Title: cdd-1 Cytidine deaminase, Caenorhabditis elegans [Q22922]

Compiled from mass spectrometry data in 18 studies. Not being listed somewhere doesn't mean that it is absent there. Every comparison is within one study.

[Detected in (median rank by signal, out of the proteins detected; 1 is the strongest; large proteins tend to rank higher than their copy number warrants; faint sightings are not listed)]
- young adult; rank 1700 of 5400 (1 study)
- whole body; rank 1600 of 5100 (4 studies, 1300 to 2900)
- L4 larva; rank 1100 of 1700 (1 study)
- larva; rank 1600 of 3300 (1 study)
- adult worm; rank 1300 of 2100 (1 study)
- gonad; rank 1500 of 2500 (1 study)
- whole animal; rank 2100 of 4700 (4 studies, 920 to 2700)
- intestine; rank 1500 of 2200 (1 study)
- whole organism; rank 2200 of 4500 (4 studies, 1600 to 3100)

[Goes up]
- whole adult C. elegans worms; day 5 vs day 1 of adulthood, wild type: 1.8× (n=4)

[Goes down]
- single whole adult Caenorhabditis elegans worms; adult day 10 vs adult day 1: 4.3× (n=10)
- single whole adult Caenorhabditis elegans worms; adult day 10 vs adult day 5: 2.9× (n=10)
- insoluble protein aggregates from Caenorhabditis elegans; day 6 vs day 0, wild type: quantified only in wt D0 (n=3)
- whole adult Caenorhabditis elegans worms fed E. coli HT115; adult day 12 vs adult day 2, both control RNAi: 1.5× (n=5)